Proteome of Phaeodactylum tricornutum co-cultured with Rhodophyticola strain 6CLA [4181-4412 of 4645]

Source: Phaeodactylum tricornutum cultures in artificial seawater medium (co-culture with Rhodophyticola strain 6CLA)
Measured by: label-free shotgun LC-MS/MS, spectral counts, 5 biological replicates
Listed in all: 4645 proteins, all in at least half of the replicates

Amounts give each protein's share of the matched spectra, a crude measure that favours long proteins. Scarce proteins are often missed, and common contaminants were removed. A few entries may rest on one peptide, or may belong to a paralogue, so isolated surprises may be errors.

id,protein,amount (ppm)
Phatr3_J34656.p1,Predicted protein {ECO:0000313,14
CAM2,Calmodulin {ECO:0000313,14
Phatr3_J42807.p1,Predicted protein {ECO:0000313,14
Phatr3_J13590.p1,Predicted protein {ECO:0000313,14
Phatr3_J32823.p1,Predicted protein {ECO:0000313,14
Phatr3_EG01630.p1,,14
Phatr3_J12234.p1,GABAR1 G protein-coupled GABA receptor {ECO:0000313,14
Phatr3_EG02344.p1,Predicted protein {ECO:0000313,14
Phatr3_J14149.p1,Predicted protein {ECO:0000313,14
Phatr3_J42473.p1,Predicted protein {ECO:0000313,14
Phatr3_EG01401.p1,,14
Phatr3_J45944.p1,Predicted protein {ECO:0000313,14
2746669060,Ga0206392_1312 uncharacterized protein (DUF2147 family) [uncultured Rhodobacteriaceae sp. PT6CLA],14
Phatr3_EG02539.p1,Predicted protein {ECO:0000313,14
Phatr3_J43171.p1,Predicted protein {ECO:0000313,14
Phatr3_J44239.p1,,14
Phatr3_EG00559.p1,,14
Phatr3_J50265.p1,Predicted protein {ECO:0000313,14
Phatr3_J45605.p1,Predicted protein {ECO:0000313,14
Phatr3_J46643.p1,Predicted protein {ECO:0000313,14
Phatr3_EG02353.p1,Predicted protein {ECO:0000313,14
Phatr3_J46302.p1,Predicted protein {ECO:0000313,14
YP_874403.1,ferredoxin (chloroplast),14
Phatr3_J31684.p1,Predicted protein {ECO:0000313,14
Phatr3_J45083.p1,Predicted protein {ECO:0000313,14
Phatr3_J2738.p1,Predicted protein {ECO:0000313,14
Phatr3_J29004.p1,Predicted protein {ECO:0000313,14
LHCF12,Protein fucoxanthin chlorophyll protein {ECO:0000313,14
2746670763,Ga0206392_3015 rod shape-determining protein MreB [uncultured Rhodobacteriaceae sp. PT6CLA],14
Phatr3_J46979.p1,Predicted protein {ECO:0000313,14
Phatr3_J40930.p1,Predicted protein {ECO:0000313,14
Phatr3_J42884.p1,Predicted protein {ECO:0000313,14
Phatr3_EG01350.p1,,14
Phatr3_J52325.p1,Predicted protein {ECO:0000313,14
2746668330,Ga0206392_0582 LSU ribosomal protein L27P [uncultured Rhodobacteriaceae sp. PT6CLA],14
Phatr3_EG01468.p1,,14
Phatr3_J44384.p1,Predicted protein {ECO:0000313,14
Phatr3_EG00731.p1,,14
Phatr3_J25506.p1,,14
Phatr3_J33757.p1,Predicted protein {ECO:0000313,14
2746670889,Ga0206392_3141 Isoleucyl-tRNA synthetase [uncultured Rhodobacteriaceae sp. PT6CLA],14
Phatr3_J16599.p1,Nicotinate-nucleotide pyrophosphorylase,14
Phatr3_J37596.p1,Predicted protein {ECO:0000313,14
Phatr3_J32822.p1,,14
Phatr3_EG02190.p1,Predicted protein {ECO:0000313,14
Phatr3_EG02410.p1,Predicted protein {ECO:0000313,14
RRP,Ribosomal RNA processing protein {ECO:0000313,14
Phatr3_J48220.p1,Predicted protein {ECO:0000313,14
Phatr3_J32688.p1,Predicted protein {ECO:0000313,14
Phatr3_J50372.p1,,14
Phatr3_J33876.p1,Predicted protein {ECO:0000313,14
Phatr3_J48634.p1,Predicted protein {ECO:0000313,14
Phatr3_J45548.p1,Predicted protein {ECO:0000313,14
Phatr3_J43777.p1,Predicted protein {ECO:0000313,14
Phatr3_J43360.p1,Predicted protein {ECO:0000313,14
Phatr3_J46164.p1,Predicted protein {ECO:0000313,14
Phatr3_J46475.p1,Predicted protein {ECO:0000313,14
Phatr3_EG01772.p1,,14
YP_874445.1,hypothetical protein PhtrCp088 (chloroplast),14
Phatr3_J49743.p1,Predicted protein {ECO:0000313,14
Phatr3_J50413.p1,Predicted protein {ECO:0000313,14
2746669450,Ga0206392_1702 TolB protein [uncultured Rhodobacteriaceae sp. PT6CLA],14
Phatr3_draftJ295.p1,Predicted protein {ECO:0000313,14
Phatr3_J48746.p1,Predicted protein {ECO:0000313,14
Phatr3_J6626.p1,Predicted protein {ECO:0000313,14
Phatr3_J46345.p1,Predicted protein {ECO:0000313,14
Phatr3_J44521.p1,Predicted protein {ECO:0000313,14
Phatr3_J11131.p1,Predicted protein {ECO:0000313,14
Phatr3_J14778.p1,Predicted protein {ECO:0000313,14
Phatr3_J45294.p1,Predicted protein {ECO:0000313,14
Phatr3_J49171.p1,,14
Phatr3_J46096.p1,Predicted protein {ECO:0000313,14
Phatr3_J45404.p1,Predicted protein {ECO:0000313,14
Phatr3_J42556.p1,Predicted protein {ECO:0000313,14
Phatr3_J34168.p1,Predicted protein {ECO:0000313,14
Phatr3_J42636.p1,Predicted protein {ECO:0000313,14
Phatr3_J50491.p1,Predicted protein {ECO:0000313,14
Phatr3_J43479.p1,Predicted protein {ECO:0000313,14
2746671327,Ga0206392_3579 fatty-acyl-CoA synthase/long-chain acyl-CoA synthetase [uncultured Rhodobacteriaceae sp. PT6CLA],14
Phatr3_EG00045.p1,,14
Phatr3_J45037.p1,Predicted protein {ECO:0000313,14
Phatr3_J47701.p1,,14
Phatr3_EG01049.p1,,14
Phatr3_J54119.p1,Rad7-like protein {ECO:0000313,14
Phatr3_J48455.p1,Predicted protein {ECO:0000313,14
Phatr3_EG01895.p1,,14
Phatr3_EG02281.p1,Predicted protein {ECO:0000313,14
Phatr3_EG00941.p1,,14
Phatr3_J36476.p1,Predicted protein {ECO:0000313,14
Phatr3_J40650.p1,Predicted protein {ECO:0000313,14
Phatr3_J12863.p1,Predicted protein {ECO:0000313,14
Phatr3_J39057.p1,Predicted protein {ECO:0000313,14
2746671189,Ga0206392_3441 aspartyl-tRNA synthetase [uncultured Rhodobacteriaceae sp. PT6CLA],14
2746668914,Ga0206392_1166 uncharacterized protein YaaN involved in tellurite resistance [uncultured Rhodobacteriaceae sp. PT6CLA],14
Phatr3_J16222.p1,Predicted protein {ECO:0000313,14
Phatr3_EG02313.p1,Beta-galactosidase {ECO:0000313,14
Phatr3_EG01822.p1,,14
Phatr3_J46476.p1,,14
Phatr3_J43278.p1,Predicted protein {ECO:0000313,14
Phatr3_J16283.p1,,14
Phatr3_J7626.p1,Peptidyl-prolyl cis-trans isomerase {ECO:0000256,14
Phatr3_J14945.p1,Predicted protein {ECO:0000313,14
Phatr3_J49924.p1,Predicted protein {ECO:0000313,14
2746668979,Ga0206392_1231 putative peptidoglycan binding protein [uncultured Rhodobacteriaceae sp. PT6CLA],14
Phatr3_J26750.p1,Predicted protein {ECO:0000313,14
Phatr3_J46995.p1,Predicted protein {ECO:0000313,14
2746668822,Ga0206392_1074 carbohydrate ABC transporter substrate-binding protein (CUT1 family) [uncultured Rhodobacteriaceae sp. PT6CLA],14
Phatr3_EG02661.p1,Small nuclear ribonucleoprotein F {ECO:0000256,14
Phatr3_EG02338.p1,Predicted protein {ECO:0000313,14
Phatr3_J5718.p1,,14
Phatr3_J50238.p1,Predicted protein {ECO:0000313,14
Phatr3_J43963.p1,Predicted protein {ECO:0000313,14
Phatr3_J41659.p1,Predicted protein {ECO:0000313,14
2746669563,Ga0206392_1815 succinyl-CoA synthetase (ADP-forming) alpha subunit [uncultured Rhodobacteriaceae sp. PT6CLA],14
Phatr3_J4344.p1,,14
Phatr3_J3676.p1,,14
ADY18521.1,NADH dehydrogenase subunit 1 (mitochondrion),14
2746669812,Ga0206392_2064 hydroxymethylbilane synthase [uncultured Rhodobacteriaceae sp. PT6CLA],14
2746670517,Ga0206392_2769 LSU ribosomal protein L35P [uncultured Rhodobacteriaceae sp. PT6CLA],14
Phatr3_J47390.p1,Predicted protein {ECO:0000313,14
Phatr3_J10768.p1,Predicted protein {ECO:0000313,14
Phatr3_EG01603.p1,,14
Phatr3_J48536.p1,Predicted protein {ECO:0000313,14
Phatr3_J15764.p1,Predicted protein {ECO:0000313,14
Phatr3_J14856.p1,,14
ATPASE1-1B,"P1B, P type ATPase {ECO:0000313",14
Phatr3_J47598.p1,Predicted protein {ECO:0000313,14
Phatr3_J35939.p1,Predicted protein {ECO:0000313,14
Phatr3_EG02275.p1,Predicted protein {ECO:0000313,14
2746669774,Ga0206392_2026 hypothetical protein [uncultured Rhodobacteriaceae sp. PT6CLA],14
2746667873,Ga0206392_0125 hypothetical protein [uncultured Rhodobacteriaceae sp. PT6CLA],14
Phatr3_J16493.p1,Predicted protein {ECO:0000313,14
Phatr3_J49669.p1,Predicted protein {ECO:0000313,14
2746668591,Ga0206392_0843 DNA ligase (NAD+) [uncultured Rhodobacteriaceae sp. PT6CLA],14
Phatr3_J19659.p1,Iron-containing dehydrogenase {ECO:0000313,14
Phatr3_J33450.p1,Predicted protein {ECO:0000313,14
Phatr3_J10291.p1,Predicted protein {ECO:0000313,14
Phatr3_J49172.p1,Predicted protein {ECO:0000313,14
Phatr3_J44278.p1,Predicted protein {ECO:0000313,14
Phatr3_J16262.p1,Predicted protein {ECO:0000313,14
2746670014,Ga0206392_2266 thioredoxin [uncultured Rhodobacteriaceae sp. PT6CLA],14
Phatr3_J45373.p1,Predicted protein {ECO:0000313,14
Phatr3_J33077.p1,Predicted protein {ECO:0000313,14
Phatr3_J32129.p1,Predicted protein {ECO:0000313,14
Phatr3_J35050.p1,Predicted protein {ECO:0000313,14
2746668813,Ga0206392_1065 hydroxypyruvate reductase [uncultured Rhodobacteriaceae sp. PT6CLA],14
Phatr3_J44836.p1,,14
Phatr3_J32539.p1,Predicted protein {ECO:0000313,14
2746668750,Ga0206392_1002 LPS-assembly protein [uncultured Rhodobacteriaceae sp. PT6CLA],14
DP1,,14
Phatr3_J33633.p1,Predicted protein {ECO:0000313,14
Phatr3_J44888.p1,Putative uncharacterized protein {ECO:0000313,14
Phatr3_EG02211.p1,Predicted protein {ECO:0000313,14
Phatr3_J50052.p1,Predicted protein {ECO:0000313,14
Phatr3_EG00975.p1,,14
2746669561,Ga0206392_1813 2-oxoglutarate dehydrogenase E1 component [uncultured Rhodobacteriaceae sp. PT6CLA],14
Phatr3_draftJ1662.p1,Predicted protein {ECO:0000313,14
Phatr3_J9251.p1,Predicted protein {ECO:0000313,14
Phatr3_J44137.p1,Predicted protein {ECO:0000313,14
Phatr3_J44140.p1,Predicted protein {ECO:0000313,14
2746669302,Ga0206392_1554 3-hydroxyacyl-CoA dehydrogenase/enoyl-CoA hydratase/3-hydroxybutyryl-CoA epimerase [uncultured Rhodobacteriaceae sp. PT6CLA],14
Phatr3_J46586.p1,Predicted protein {ECO:0000313,14
Phatr3_J46033.p1,Predicted protein {ECO:0000313,14
Phatr3_J49443.p1,Predicted protein {ECO:0000313,14
Phatr3_J45009.p1,Predicted protein {ECO:0000313,14
Phatr3_J45520.p1,Predicted protein {ECO:0000313,14
Phatr3_EG02590.p1,Predicted protein {ECO:0000313,14
UBC2,Ubiquitin conjugating enzyme E2 {ECO:0000313,14
Phatr3_J34938.p1,Predicted protein {ECO:0000313,14
Phatr3_J45958.p1,Predicted protein {ECO:0000313,14
Phatr3_J46516.p1,Predicted protein {ECO:0000313,14
Phatr3_EG01764.p1,,14
Phatr3_EG00607.p1,,14
Phatr3_EG02467.p1,Predicted protein {ECO:0000313,14
Phatr3_EG01394.p1,,14
Phatr3_J50503.p1,Predicted protein {ECO:0000313,14
2746668390,Ga0206392_0642 outer membrane protein assembly factor BamB [uncultured Rhodobacteriaceae sp. PT6CLA],14
MCM7,Predicted protein {ECO:0000313,14
Phatr3_EG02387.p1,Predicted protein {ECO:0000313,14
Phatr3_J26375.p1,Predicted protein {ECO:0000313,14
Phatr3_J12424.p1,Predicted protein {ECO:0000313,14
Phatr3_J44816.p1,Predicted protein {ECO:0000313,14
AP1SIGMA,Predicted protein {ECO:0000313,14
Phatr3_J12303.p1,Predicted protein {ECO:0000313,14
2746668652,Ga0206392_0904 RNAse E [uncultured Rhodobacteriaceae sp. PT6CLA],14
Phatr3_J48567.p1,Predicted protein {ECO:0000313,14
Phatr3_J38508.p1,Predicted protein {ECO:0000313,14
Phatr3_EG01331.p1,,14
Phatr3_J48380.p1,,14
Phatr3_J33198.p1,Predicted protein {ECO:0000313,14
ADY18514.1,ribosomal protein S2 (mitochondrion),9.5
Phatr3_J44266.p1,Predicted protein {ECO:0000313,9.5
Phatr3_J46742.p1,Predicted protein {ECO:0000313,9.5
Phatr3_J43665.p1,Predicted protein {ECO:0000313,9.5
Phatr3_J13386.p1,Spermine/spermidine synthase {ECO:0000313,9.5
Phatr3_draftJ1660.p1,Predicted protein {ECO:0000313,9.5
Phatr3_J46688.p1,Predicted protein {ECO:0000313,9.5
TPT6,Predicted protein {ECO:0000313,9.5
Phatr3_EG02296.p1,Predicted protein {ECO:0000313,9.5
Phatr3_J5762.p1,Predicted protein {ECO:0000313,9.5
Phatr3_EG02128.p1,,9.5
Phatr3_EG02273.p1,Predicted protein {ECO:0000313,9.5
Phatr3_EG01533.p1,,9.5
Phatr3_EG01074.p1,,9.5
2746669599,Ga0206392_1851 peptide/nickel transport system substrate-binding protein [uncultured Rhodobacteriaceae sp. PT6CLA],9.4
Phatr3_J46399.p1,Predicted protein {ECO:0000313,9.4
Phatr3_EG01464.p1,,9.4
Phatr3_J41063.p1,Predicted protein {ECO:0000313,9.4
Phatr3_J46734.p1,,9.4
Phatr3_J38196.p1,Predicted protein {ECO:0000313,9.4
Phatr3_J9444.p1,Predicted protein {ECO:0000313,9.4
Phatr3_J46843.p1,Predicted protein {ECO:0000313,9.4
2746668890,Ga0206392_1142 uncharacterized protein GlcG (DUF336 family) [uncultured Rhodobacteriaceae sp. PT6CLA],9.4
Phatr3_J45895.p1,Predicted protein {ECO:0000313,9.4
Phatr3_J47881.p1,Predicted protein {ECO:0000313,9.4
Phatr3_J44469.p1,Predicted protein {ECO:0000313,9.4
Phatr3_J44511.p1,Predicted protein {ECO:0000313,9.4
Phatr3_J38064.p1,Predicted protein {ECO:0000313,9.4
2746669431,Ga0206392_1683 pilus assembly protein CpaE [uncultured Rhodobacteriaceae sp. PT6CLA],9.4
2746669235,Ga0206392_1487 hydroxymethylglutaryl-CoA lyase [uncultured Rhodobacteriaceae sp. PT6CLA],9.4
Phatr3_J49418.p1,Predicted protein {ECO:0000313,9.4
Phatr3_J25974.p1,Predicted protein {ECO:0000313,9.4
Phatr3_J48483.p1,Predicted protein {ECO:0000313,9.4
Phatr3_J45706.p1,Predicted protein {ECO:0000313,9.4
Phatr3_EG01843.p1,,9.4
Phatr3_J32412.p1,Anaphase promoting complex subunit 5 {ECO:0000313,9.4
2746669780,Ga0206392_2032 endonuclease/exonuclease/phosphatase family protein [uncultured Rhodobacteriaceae sp. PT6CLA],9.4
Phatr3_J13526.p1,Predicted protein {ECO:0000313,9.4
2746670191,Ga0206392_2443 NADH dehydrogenase [uncultured Rhodobacteriaceae sp. PT6CLA],9.3
2746669449,Ga0206392_1701 peptidoglycan-associated lipoprotein [uncultured Rhodobacteriaceae sp. PT6CLA],9.3
Phatr3_J48379.p1,Predicted protein {ECO:0000313,9.3
2746669298,Ga0206392_1550 hypothetical protein [uncultured Rhodobacteriaceae sp. PT6CLA],9.3